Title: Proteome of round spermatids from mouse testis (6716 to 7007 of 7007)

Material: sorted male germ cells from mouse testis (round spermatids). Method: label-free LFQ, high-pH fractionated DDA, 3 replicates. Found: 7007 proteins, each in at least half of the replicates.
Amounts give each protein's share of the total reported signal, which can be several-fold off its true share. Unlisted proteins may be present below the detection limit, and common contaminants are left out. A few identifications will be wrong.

- Ttbk2 Tau-tubulin kinase 2 [Q3UVR3] | 0.77 ppm, found in 2 of 3
- Rab33b Ras-related protein Rab-33B [O35963] | 0.77 ppm, found in 2 of 3
- Tmub2 Transmembrane and ubiquitin-like domain-containing protein 2 [Q3V209] | 0.77 ppm
- Tmem126b Complex I assembly factor TMEM126B, mitochondrial [Q9D1R1] | 0.76 ppm
- Pars2 Probable proline--tRNA ligase, mitochondrial [Q8CFI5] | 0.76 ppm, found in 2 of 3
- Nsa2 Ribosome biogenesis protein NSA2 homolog [Q9CR47] | 0.76 ppm, found in 2 of 3
- Etv3 ETS translocation variant 3 [Q8R4Z4] | 0.76 ppm
- Polr3g DNA-directed RNA polymerase III subunit RPC7 [Q6NXY9] | 0.75 ppm
- Cyb5d2 Neuferricin [Q5SSH8] | 0.75 ppm, found in 2 of 3
- Epc2 Enhancer of polycomb homolog 2 [Q8C0I4] | 0.75 ppm
- Arel1 Apoptosis-resistant E3 ubiquitin protein ligase 1 [Q8CHG5] | 0.74 ppm
- Scrn1 Secernin-1 [Q9CZC8] | 0.74 ppm
- Lrrc56 Leucine-rich repeat-containing protein 56 [Q8K375] | 0.74 ppm
- Arhgap10 Rho GTPase-activating protein 10 [Q6Y5D8] | 0.74 ppm
- Naa10 N-alpha-acetyltransferase 10 [Q9QY36] | 0.74 ppm
- Septin8 Septin-8 [Q8CHH9] | 0.74 ppm
- Rfx3 Transcription factor RFX3 [P48381] | 0.73 ppm, found in 2 of 3
- Polg2 DNA polymerase subunit gamma-2 [Q9QZM2] | 0.73 ppm
- Hmbox1 Homeobox-containing protein 1 [Q8BJA3] | 0.73 ppm, found in 2 of 3
- Rab11fip1 Rab11 family-interacting protein 1 [Q9D620] | 0.73 ppm, found in 2 of 3
- Lin28a Protein lin-28 homolog A [Q8K3Y3] | 0.73 ppm
- Fbxo11 F-box only protein 11 [Q7TPD1] | 0.72 ppm, found in 2 of 3
- Eps8l2 Epidermal growth factor receptor kinase substrate 8-like protein 2 [Q99K30] | 0.72 ppm
- Cnn1 Calponin-1 [Q08091] | 0.72 ppm
- Slc12a9 Solute carrier family 12 member 9 [Q99MR3] | 0.72 ppm
- Pir Pirin [Q9D711] | 0.72 ppm
- Noct Nocturnin [O35710] | 0.72 ppm, found in 2 of 3
- Slc25a35 Solute carrier family 25 member 35 [Q5SWT3] | 0.72 ppm, found in 2 of 3
- Fbh1 F-box DNA helicase 1 [Q8K2I9] | 0.71 ppm
- Tpd52l1 Tumor protein D53 [O54818] | 0.71 ppm, found in 2 of 3
- DSCC1 Sister chromatid cohesion protein DCC1 [Q14AI0] | 0.71 ppm
- Creld1 Protein disulfide isomerase Creld1 [Q91XD7] | 0.71 ppm
- Oxld1 Oxidoreductase-like domain-containing protein 1 [Q9CR10] | 0.71 ppm, found in 2 of 3
- Gabpb2 GA-binding protein subunit beta-2 [P81069] | 0.71 ppm, found in 2 of 3
- Phc3 Polyhomeotic-like protein 3 [Q8CHP6] | 0.71 ppm
- Cetn2 Centrin-2 [Q9R1K9] | 0.71 ppm
- Taok3 Serine/threonine-protein kinase TAO3 [Q8BYC6] | 0.71 ppm, found in 2 of 3
- Gzf1 GDNF-inducible zinc finger protein 1 [Q4VBD9] | 0.71 ppm
- Heatr5a HEAT repeat-containing protein 5A [Q5PRF0] | 0.71 ppm
- Prkab1 5'-AMP-activated protein kinase subunit beta-1 [Q9R078] | 0.71 ppm, found in 2 of 3
- Akap7 A-kinase anchor protein 7 isoform gamma [Q7TN79] | 0.7 ppm, found in 2 of 3
- Zfp2/Znf182 Zinc finger protein ZFP2 [P08043] | 0.7 ppm
- Mthfs 5-formyltetrahydrofolate cyclo-ligase [Q9D110] | 0.7 ppm, found in 2 of 3
- Hs1bp3 HCLS1-binding protein 3 [Q3TC93] | 0.7 ppm
- Ager Advanced glycosylation end product-specific receptor [Q62151] | 0.69 ppm, found in 2 of 3
- Lrrc8a Volume-regulated anion channel subunit LRRC8A [Q80WG5] | 0.69 ppm
- Smn1 Survival motor neuron protein [P97801] | 0.69 ppm, found in 2 of 3
- Cables2 CDK5 and ABL1 enzyme substrate 2 [Q8K3M5] | 0.69 ppm
- Faap20 Fanconi anemia core complex-associated protein 20 [Q3UN58] | 0.68 ppm
- Commd4 COMM domain-containing protein 4 [Q9CQ02] | 0.68 ppm, found in 2 of 3
- Fadd FAS-associated death domain protein [Q61160] | 0.68 ppm
- Niban2 Protein Niban 2 [Q8R1F1] | 0.68 ppm
- Dap Death-associated protein 1 [Q91XC8] | 0.68 ppm, found in 2 of 3
- Zbtb24 Zinc finger and BTB domain-containing protein 24 [Q80X44] | 0.67 ppm
- Ap3m2 AP-3 complex subunit mu-2 [Q8R2R9] | 0.67 ppm, found in 2 of 3
- Hspb1 Heat shock protein beta-1 [P14602] | 0.67 ppm
- Gripap1 GRIP1-associated protein 1 [Q8VD04] | 0.67 ppm
- Ubn1 Ubinuclein-1 [Q4G0F8] | 0.67 ppm
- Fbxo10 F-box only protein 10 [Q7TQF2] | 0.67 ppm, found in 2 of 3
- Zbtb43 Zinc finger and BTB domain-containing protein 43 [Q9DAI4] | 0.67 ppm
- Pitpnm2 Membrane-associated phosphatidylinositol transfer protein 2 [Q6ZPQ6] | 0.67 ppm
- Kctd9 BTB/POZ domain-containing protein KCTD9 [Q80UN1] | 0.66 ppm, found in 2 of 3
- Nsmaf Protein FAN [O35242] | 0.66 ppm, found in 2 of 3
- Xpc DNA repair protein complementing XP-C cells homolog [P51612] | 0.66 ppm
- Crmp1 Dihydropyrimidinase-related protein 1 [P97427] | 0.66 ppm, found in 2 of 3
- Fbxw8 F-box/WD repeat-containing protein 8 [Q8BIA4] | 0.66 ppm
- Ripk1 Receptor-interacting serine/threonine-protein kinase 1 [Q60855] | 0.66 ppm, found in 2 of 3
- Mbd6 Methyl-CpG-binding domain protein 6 [Q3TY92] | 0.66 ppm, found in 2 of 3
- Hltf Helicase-like transcription factor [Q6PCN7] | 0.66 ppm, found in 2 of 3
- Prdm10 PR domain zinc finger protein 10 [Q3UTQ7] | 0.66 ppm, found in 2 of 3
- Lig4 DNA ligase 4 [Q8BTF7] | 0.65 ppm
- Usp36 Ubiquitin carboxyl-terminal hydrolase 36 [B1AQJ2] | 0.65 ppm
- Dctd Deoxycytidylate deaminase [Q8K2D6] | 0.65 ppm
- Rpf1 Ribosome production factor 1 [Q7TND5] | 0.65 ppm, found in 2 of 3
- Prkd3 Serine/threonine-protein kinase D3 [Q8K1Y2] | 0.65 ppm
- Mtm1 Myotubularin [Q9Z2C5] | 0.64 ppm
- Pcnx3 Pecanex-like protein 3 [Q8VI59] | 0.64 ppm, found in 2 of 3
- Grn Progranulin [P28798] | 0.64 ppm, found in 2 of 3
- Atpsckmt ATP synthase subunit C lysine N-methyltransferase [Q9D1Z3] | 0.64 ppm
- Srfbp1 Serum response factor-binding protein 1 [Q9CZ91] | 0.64 ppm
- Pex39 Peroxisomal biogenesis factor 39 [Q9D727] | 0.63 ppm
- Sfi1 Protein SFI1 homolog [Q3UZY0] | 0.63 ppm
- Mllt11 Protein AF1q [P97783] | 0.63 ppm
- Ptpra Receptor-type tyrosine-protein phosphatase alpha [P18052] | 0.62 ppm, found in 2 of 3
- Pknox2 Homeobox protein PKNOX2 [Q8BG99] | 0.62 ppm
- Aopep Aminopeptidase O [Q8BXQ6] | 0.61 ppm, found in 2 of 3
- Tmcc3 Transmembrane and coiled-coil domain protein 3 [Q8R310] | 0.61 ppm
- Ccdc30 Coiled-coil domain-containing protein 30 [Q8BVF4] | 0.61 ppm
- Trap1a Tumor rejection antigen P815A [P19473] | 0.61 ppm, found in 2 of 3
- Zglp1 GATA-type zinc finger protein 1 [Q1WG82] | 0.61 ppm
- Rcc1l RCC1-like G exchanging factor-like protein [Q9CYF5] | 0.61 ppm
- Gtpbp10 GTP-binding protein 10 [Q8K013] | 0.6 ppm
- Wasf2 Actin-binding protein WASF2 [Q8BH43] | 0.6 ppm
- Gde1 Glycerophosphodiester phosphodiesterase 1 [Q9JL56] | 0.6 ppm
- Znf668 Zinc finger protein 668 [Q8K2R5] | 0.59 ppm
- Eid2 EP300-interacting inhibitor of differentiation 2 [Q6X7S9] | 0.59 ppm
- Tysnd1 Peroxisomal leader peptide-processing protease [Q9DBA6] | 0.59 ppm, found in 2 of 3
- Dennd6a Protein DENND6A [Q8BH65] | 0.59 ppm
- Myo1d Unconventional myosin-Id [Q5SYD0] | 0.58 ppm
- Nol9 Polynucleotide 5'-hydroxyl-kinase NOL9 [Q3TZX8] | 0.58 ppm
- Fbxw2 F-box/WD repeat-containing protein 2 [Q60584] | 0.58 ppm
- Capn1 Calpain-1 catalytic subunit [O35350] | 0.58 ppm
- Amot Angiomotin [Q8VHG2] | 0.58 ppm
- Msh4 MutS protein homolog 4 [Q99MT2] | 0.58 ppm, found in 2 of 3
- Lysmd1 LysM and putative peptidoglycan-binding domain-containing protein 1 [Q9D0E3] | 0.58 ppm
- Rab3b/Rab3c Ras-related protein Rab-3B [Q9CZT8] | 0.57 ppm
- Sp1 Transcription factor Sp1 [O89090] | 0.57 ppm
- Apbb1 Amyloid beta precursor protein binding family B member 1 [Q9QXJ1] | 0.57 ppm
- Mettl15 12S rRNA N(4)-cytidine methyltransferase METTL15 [Q9DCL4] | 0.57 ppm, found in 2 of 3
- Tnrc6b Trinucleotide repeat-containing gene 6B protein [Q8BKI2] | 0.56 ppm
- Gtf2ird1 General transcription factor II-I repeat domain-containing protein 1 [Q9JI57] | 0.56 ppm
- Cdr2 Cerebellar degeneration-related protein 2 [P97817] | 0.56 ppm, found in 2 of 3
- Cyfip2 Cytoplasmic FMR1-interacting protein 2 [Q5SQX6] | 0.55 ppm
- Oip5 Protein Mis18-beta [A2AQ14] | 0.55 ppm
- Dcaf12 DDB1- and CUL4-associated factor 12 [Q8BGZ3] | 0.55 ppm
- Chek1 Serine/threonine-protein kinase Chk1 [O35280] | 0.55 ppm, found in 2 of 3
- Mrpl35 Large ribosomal subunit protein bL35m [Q9CQL6] | 0.55 ppm, found in 2 of 3
- Vamp7 Vesicle-associated membrane protein 7 [P70280] | 0.55 ppm, found in 2 of 3
- Rnf187 E3 ubiquitin-protein ligase RNF187 [Q8BFX1] | 0.55 ppm
- Ankrd46 Ankyrin repeat domain-containing protein 46 [Q8BTZ5] | 0.55 ppm
- Sh3gl2 Endophilin-A1 [Q62420] | 0.55 ppm
- Phf12 PHD finger protein 12 [Q5SPL2] | 0.54 ppm, found in 2 of 3
- Map3k3 Mitogen-activated protein kinase kinase kinase 3 [Q61084] | 0.54 ppm
- Zdhhc4 Palmitoyltransferase ZDHHC4 [Q9D6H5] | 0.54 ppm
- Spire2 Protein spire homolog 2 [Q8K1S6] | 0.54 ppm
- Pxylp1 2-phosphoxylose phosphatase 1 [Q8BHA9] | 0.54 ppm
- Fcf1 rRNA-processing protein FCF1 homolog [Q9CTH6] | 0.54 ppm, found in 2 of 3
- Vsig10 V-set and immunoglobulin domain-containing protein 10 [D3YX43] | 0.53 ppm, found in 2 of 3
- Sos1 Son of sevenless homolog 1 [Q62245] | 0.52 ppm
- Txndc16 Thioredoxin domain-containing protein 16 [Q7TN22] | 0.52 ppm
- Mtfmt Methionyl-tRNA formyltransferase, mitochondrial [Q9D799] | 0.52 ppm, found in 2 of 3
- Dhx33 ATP-dependent RNA helicase DHX33 [Q80VY9] | 0.52 ppm, found in 2 of 3
- Kit Mast/stem cell growth factor receptor Kit [P05532] | 0.52 ppm, found in 2 of 3
- B3galt4 Beta-1,3-galactosyltransferase 4 [Q9Z0F0] | 0.52 ppm, found in 2 of 3
- Hdac5 Histone deacetylase 5 [Q9Z2V6] | 0.52 ppm, found in 2 of 3
- Pcnx4 Pecanex-like protein 4 [Q3UVY5] | 0.52 ppm, found in 2 of 3
- Tle1 Transducin-like enhancer protein 1 [Q62440] | 0.52 ppm, found in 2 of 3
- Rgp1 RAB6A-GEF complex partner protein 2 [Q8BHT7] | 0.52 ppm, found in 2 of 3
- Prps2 Ribose-phosphate pyrophosphokinase 2 [Q9CS42] | 0.51 ppm
- Bcl10 B-cell lymphoma/leukemia 10 [Q9Z0H7] | 0.51 ppm
- Emb Embigin [P21995] | 0.51 ppm
- Dpep1 Dipeptidase 1 [P31428] | 0.51 ppm
- D3Z070 Putative uncharacterized protein C19orf81 homolog | 0.5 ppm, found in 2 of 3
- Fam3b Protein FAM3B [Q9D309] | 0.5 ppm, found in 2 of 3
- Foxm1 Forkhead box protein M1 [O08696] | 0.5 ppm
- Abcb10 ATP-binding cassette sub-family B member 10, mitochondrial [Q9JI39] | 0.49 ppm
- Cttnbp2nl CTTNBP2 N-terminal-like protein [Q99LJ0] | 0.49 ppm, found in 2 of 3
- Fut11 GDP-fucose protein O-fucosyltransferase 4 [Q8BHC9] | 0.49 ppm
- Atf6 Cyclic AMP-dependent transcription factor ATF-6 alpha [F6VAN0] | 0.49 ppm, found in 2 of 3
- Calb2 Calretinin [Q08331] | 0.49 ppm, found in 2 of 3
- Usp54 Ubiquitin carboxyl-terminal hydrolase 54 [Q8BL06] | 0.49 ppm, found in 2 of 3
- Ethe1 Persulfide dioxygenase ETHE1, mitochondrial [Q9DCM0] | 0.49 ppm, found in 2 of 3
- Abcb1a ATP-dependent translocase ABCB1 [P21447] | 0.48 ppm
- Irgq Immunity-related GTPase family Q protein [Q8VIM9] | 0.48 ppm
- Taf1c TATA box-binding protein-associated factor RNA polymerase I subunit C [Q6PDZ2] | 0.48 ppm, found in 2 of 3
- Rbmx RNA-binding motif protein, X chromosome [Q9WV02] | 0.48 ppm, found in 2 of 3
- Fbxl19 F-box/LRR-repeat protein 19 [Q6PB97] | 0.48 ppm
- Hes1 Transcription factor HES-1 [P35428] | 0.48 ppm, found in 2 of 3
- Morf4l2 Mortality factor 4-like protein 2 [Q9R0Q4] | 0.47 ppm, found in 2 of 3
- Cnp 2',3'-cyclic-nucleotide 3'-phosphodiesterase [P16330] | 0.46 ppm
- Nav3 Neuron navigator 3 [Q80TN7] | 0.46 ppm
- Msl2 E3 ubiquitin-protein ligase MSL2 [Q69ZF8] | 0.46 ppm
- Lrrc8d Volume-regulated anion channel subunit LRRC8D [Q8BGR2] | 0.46 ppm, found in 2 of 3
- Spint1 Kunitz-type protease inhibitor 1 [Q9R097] | 0.46 ppm, found in 2 of 3
- Stard5 StAR-related lipid transfer protein 5 [Q9EPQ7] | 0.46 ppm
- Acss1 Acetyl-coenzyme A synthetase 2-like, mitochondrial [Q99NB1] | 0.46 ppm
- Sfxn4 Sideroflexin-4 [Q925N1] | 0.45 ppm
- Bfar Bifunctional apoptosis regulator [Q8R079] | 0.45 ppm, found in 2 of 3
- Arhgap21 Rho GTPase-activating protein 21 [Q6DFV3] | 0.45 ppm, found in 2 of 3
- Tmem186 Transmembrane protein 186 [Q9CR76] | 0.45 ppm, found in 2 of 3
- Snx32 Sorting nexin-32 [Q80ZJ7] | 0.44 ppm
- Src Proto-oncogene tyrosine-protein kinase Src [P05480] | 0.44 ppm
- Poln DNA polymerase nu [Q7TQ07] | 0.44 ppm, found in 2 of 3
- Dapk2 Death-associated protein kinase 2 [Q8VDF3] | 0.44 ppm, found in 2 of 3
- Gk5 Glycerol kinase 5 [Q8BX05] | 0.44 ppm
- Fuom Fucose mutarotase [Q8R2K1] | 0.44 ppm, found in 2 of 3
- Aen Apoptosis-enhancing nuclease [Q9CZI9] | 0.44 ppm
- Obsl1 Obscurin-like protein 1 [D3YYU8] | 0.44 ppm, found in 2 of 3
- Cnnm3 Metal transporter CNNM3 [Q32NY4] | 0.43 ppm
- Siva1 Apoptosis regulatory protein Siva [O54926] | 0.43 ppm, found in 2 of 3
- Swsap1 ATPase SWSAP1 [Q8VCI7] | 0.43 ppm
- Inpp4a Inositol polyphosphate-4-phosphatase type I A [Q9EPW0] | 0.42 ppm
- Snapc4 snRNA-activating protein complex subunit 4 [Q8BP86] | 0.42 ppm
- Gmpr GMP reductase 1 [Q9DCZ1] | 0.42 ppm, found in 2 of 3
- Rilpl1 RILP-like protein 1 [Q9JJC6] | 0.42 ppm
- Mfge8 Lactadherin [P21956] | 0.42 ppm
- Adgrl2 Adhesion G protein-coupled receptor L2 [Q8JZZ7] | 0.42 ppm, found in 2 of 3
- Cks1b Cyclin-dependent kinases regulatory subunit 1 [P61025] | 0.42 ppm, found in 2 of 3
- Hycc2 Hyccin 2 [Q8C729] | 0.42 ppm
- Mlx Max-like protein X [O08609] | 0.41 ppm, found in 2 of 3
- Ormdl1 ORM1-like protein 1 [Q921I0] | 0.41 ppm, found in 2 of 3
- Fnbp1 Formin-binding protein 1 [Q80TY0] | 0.41 ppm
- Tcf25 Ribosome quality control complex subunit TCF25 [Q8R3L2] | 0.41 ppm, found in 2 of 3
- Rin3 Ras and Rab interactor 3 [P59729] | 0.4 ppm, found in 2 of 3
- Slc27a3 Long-chain fatty acid transport protein 3 [O88561] | 0.4 ppm, found in 2 of 3
- Tmed8 Protein TMED8 [Q3UHI4] | 0.4 ppm, found in 2 of 3
- Esyt3 Extended synaptotagmin-3 [Q5DTI8] | 0.4 ppm, found in 2 of 3
- Syne3 Nesprin-3 [Q4FZC9] | 0.4 ppm, found in 2 of 3
- Usp33 Ubiquitin carboxyl-terminal hydrolase 33 [Q8R5K2] | 0.4 ppm
- Atp7a Copper-transporting ATPase 1 [Q64430] | 0.4 ppm
- Dnmt3b DNA (cytosine-5)-methyltransferase 3B [O88509] | 0.39 ppm
- Map4k3 Mitogen-activated protein kinase kinase kinase kinase 3 [Q99JP0] | 0.39 ppm, found in 2 of 3
- Stard4 StAR-related lipid transfer protein 4 [Q99JV5] | 0.39 ppm
- Arhgap30 Rho GTPase-activating protein 30 [Q640N3] | 0.39 ppm
- Otulinl Inactive ubiquitin thioesterase OTULINL [Q3TVP5] | 0.39 ppm, found in 2 of 3
- Usp11 Ubiquitin carboxyl-terminal hydrolase 11 [Q99K46] | 0.39 ppm
- Eef2k Eukaryotic elongation factor 2 kinase [O08796] | 0.39 ppm
- Pole2 DNA polymerase epsilon subunit 2 [O54956] | 0.38 ppm, found in 2 of 3
- Anxa3 Annexin A3 [O35639] | 0.38 ppm
- Q922C1 Uncharacterized protein C19orf44 homolog | 0.38 ppm, found in 2 of 3
- Dhdh Trans-1,2-dihydrobenzene-1,2-diol dehydrogenase [Q9DBB8] | 0.38 ppm
- Gspt2 Eukaryotic peptide chain release factor GTP-binding subunit ERF3B [Q149F3] | 0.38 ppm, found in 2 of 3
- P33monox Putative monooxygenase p33MONOX [Q9DBN4] | 0.38 ppm
- Srebf2 Sterol regulatory element-binding protein 2 [Q3U1N2] | 0.38 ppm
- Nphp3 Nephrocystin-3 [Q7TNH6] | 0.38 ppm, found in 2 of 3
- Aldh1a7 Aldehyde dehydrogenase, cytosolic 1 [O35945] | 0.37 ppm, found in 2 of 3
- Zkscan3 Zinc finger protein with KRAB and SCAN domains 3 [Q91VW9] | 0.37 ppm
- Cend1 Cell cycle exit and neuronal differentiation protein 1 [Q9JKC6] | 0.37 ppm, found in 2 of 3
- Nacc1 Nucleus accumbens-associated protein 1 [Q7TSZ8] | 0.37 ppm
- Rai1 Retinoic acid-induced protein 1 [Q61818] | 0.37 ppm, found in 2 of 3
- Med13 Mediator of RNA polymerase II transcription subunit 13 [Q5SWW4] | 0.37 ppm, found in 2 of 3
- Plcd1 1-phosphatidylinositol 4,5-bisphosphate phosphodiesterase delta-1 [Q8R3B1] | 0.36 ppm
- Efs Embryonal Fyn-associated substrate [Q64355] | 0.36 ppm, found in 2 of 3
- Prmt3 Protein arginine N-methyltransferase 3 [Q922H1] | 0.36 ppm, found in 2 of 3
- Map4k2 Mitogen-activated protein kinase kinase kinase kinase 2 [Q61161] | 0.36 ppm, found in 2 of 3
- Rchy1 RING finger and CHY zinc finger domain-containing protein 1 [Q9CR50] | 0.35 ppm, found in 2 of 3
- S100a4 Protein S100-A4 [P07091] | 0.35 ppm
- Rbfa Putative ribosome-binding factor A, mitochondrial [Q6P3B9] | 0.34 ppm, found in 2 of 3
- Lpxn Leupaxin [Q99N69] | 0.34 ppm, found in 2 of 3
- Epcam Epithelial cell adhesion molecule [Q99JW5] | 0.33 ppm, found in 2 of 3
- Harbi1 Putative nuclease HARBI1 [Q8BR93] | 0.33 ppm, found in 2 of 3
- Sohlh2 Spermatogenesis- and oogenesis-specific basic helix-loop-helix-containing protein 2 [Q9D489] | 0.33 ppm, found in 2 of 3
- Hsd17b11 Estradiol 17-beta-dehydrogenase 11 [Q9EQ06] | 0.33 ppm
- Palm3 Paralemmin-3 [A2TJV2] | 0.33 ppm, found in 2 of 3
- Bckdk Branched-chain alpha-ketoacid dehydrogenase kinase [O55028] | 0.32 ppm, found in 2 of 3
- Dipk1a Divergent protein kinase domain 1A [Q9D6I7] | 0.32 ppm, found in 2 of 3
- Cdkn2a Tumor suppressor ARF [Q64364] | 0.32 ppm
- Prkci Protein kinase C iota type [Q62074] | 0.32 ppm, found in 2 of 3
- Unk RING finger protein unkempt homolog [Q8BL48] | 0.31 ppm
- Dck Deoxycytidine kinase [P43346] | 0.31 ppm
- Tgfb1i1 Transforming growth factor beta-1-induced transcript 1 protein [Q62219] | 0.31 ppm, found in 2 of 3
- Grb7 Growth factor receptor-bound protein 7 [Q03160] | 0.31 ppm
- Asxl2 Putative Polycomb group protein ASXL2 [Q8BZ32] | 0.31 ppm
- Q9D9S1 UPF0193 protein EVG1 homolog | 0.31 ppm, found in 2 of 3
- Tpcn1 Two pore calcium channel protein 1 [Q9EQJ0] | 0.3 ppm, found in 2 of 3
- Kmt2c Histone-lysine N-methyltransferase 2C [Q8BRH4] | 0.3 ppm, found in 2 of 3
- Srrd SRR1-like protein [Q8K2M3] | 0.3 ppm, found in 2 of 3
- Kyat3 Kynurenine--oxoglutarate transaminase 3 [Q71RI9] | 0.3 ppm, found in 2 of 3
- Aebp2 Zinc finger protein AEBP2 [Q9Z248] | 0.3 ppm
- Abhd18 Protein ABHD18 [Q8C1A9] | 0.3 ppm, found in 2 of 3
- Q8C5K5 Uncharacterized protein CXorf38 homolog | 0.3 ppm
- Sh2d3c SH2 domain-containing protein 3C [Q9QZS8] | 0.3 ppm, found in 2 of 3
- Nudt19 Acyl-coenzyme A diphosphatase NUDT19 [P11930] | 0.29 ppm
- Unc119 Protein unc-119 homolog A [Q9Z2R6] | 0.29 ppm, found in 2 of 3
- Gli3 Transcriptional activator GLI3 [Q61602] | 0.29 ppm
- Vezt Vezatin [Q3ZK22] | 0.29 ppm
- Ttc23 Tetratricopeptide repeat protein 23 [Q8CHY7] | 0.29 ppm, found in 2 of 3
- Hexd Hexosaminidase D [Q3U4H6] | 0.28 ppm, found in 2 of 3
- Zfand2b AN1-type zinc finger protein 2B [Q91X58] | 0.28 ppm, found in 2 of 3
- Crtap Cartilage-associated protein [Q9CYD3] | 0.28 ppm
- Fem1c Protein fem-1 homolog C [Q8CEF1] | 0.27 ppm
- Casp3 Caspase-3 [P70677] | 0.27 ppm
- Atp1b1 Sodium/potassium-transporting ATPase subunit beta-1 [P14094] | 0.27 ppm, found in 2 of 3
- Znf536 Zinc finger protein 536 [Q8K083] | 0.26 ppm, found in 2 of 3
- Galm Galactose mutarotase [Q8K157] | 0.26 ppm, found in 2 of 3
- Ap1s3 AP-1 complex subunit sigma-3 [Q7TN05] | 0.26 ppm, found in 2 of 3
- Ptprm Receptor-type tyrosine-protein phosphatase mu [P28828] | 0.25 ppm
- Net1 Neuroepithelial cell-transforming gene 1 protein [Q9Z206] | 0.25 ppm, found in 2 of 3
- Mtss1 Protein MTSS 1 [Q8R1S4] | 0.25 ppm, found in 2 of 3
- Prkcb Protein kinase C beta type [P68404] | 0.25 ppm, found in 2 of 3
- Rgl2 Ral guanine nucleotide dissociation stimulator-like 2 [Q61193] | 0.25 ppm
- Fundc2 FUN14 domain-containing protein 2 [Q9D6K8] | 0.25 ppm, found in 2 of 3
- Cdc42se2 CDC42 small effector protein 2 [Q8BGH7] | 0.24 ppm, found in 2 of 3
- Chd6 Chromodomain-helicase-DNA-binding protein 6 [A3KFM7] | 0.24 ppm, found in 2 of 3
- Ocrl Inositol polyphosphate 5-phosphatase OCRL [Q6NVF0] | 0.23 ppm, found in 2 of 3
- Tmem17 Transmembrane protein 17 [Q8K0U3] | 0.23 ppm, found in 2 of 3
- Atp9a Probable phospholipid-transporting ATPase IIA [O70228] | 0.23 ppm
- Rigi Antiviral innate immune response receptor RIG-I [Q6Q899] | 0.22 ppm, found in 2 of 3
- Primpol DNA-directed primase/polymerase protein [Q6P1E7] | 0.2 ppm
- H6pd GDH/6PGL endoplasmic bifunctional protein [Q8CFX1] | 0.2 ppm, found in 2 of 3
- Slc25a15 Mitochondrial ornithine transporter 1 [Q9WVD5] | 0.19 ppm, found in 2 of 3
- Zfp36l1 mRNA decay activator protein ZFP36L1 [P23950] | 0.18 ppm, found in 2 of 3
- Alkbh4 Alpha-ketoglutarate-dependent dioxygenase alkB homolog 4 [Q9D8F1] | 0.18 ppm, found in 2 of 3
- Ctsc Dipeptidyl peptidase 1 [P97821] | 0.18 ppm
- Pms2 Mismatch repair endonuclease PMS2 [P54279] | 0.18 ppm, found in 2 of 3
- Tmem143 Transmembrane protein 143 [Q8VD26] | 0.17 ppm, found in 2 of 3
- L3mbtl2 Lethal(3)malignant brain tumor-like protein 2 [P59178] | 0.17 ppm, found in 2 of 3
- Nfkb1 Nuclear factor NF-kappa-B p105 subunit [P25799] | 0.16 ppm, found in 2 of 3
- Fam53c Protein FAM53C [Q8BXQ8] | 0.14 ppm, found in 2 of 3
- Hps5 BLOC-2 complex member HPS5 [P59438] | 0.14 ppm, found in 2 of 3
- Vcam1 Vascular cell adhesion protein 1 [P29533] | 0.14 ppm, found in 2 of 3
- Trip6 Thyroid receptor-interacting protein 6 [Q9Z1Y4] | 0.086 ppm, found in 2 of 3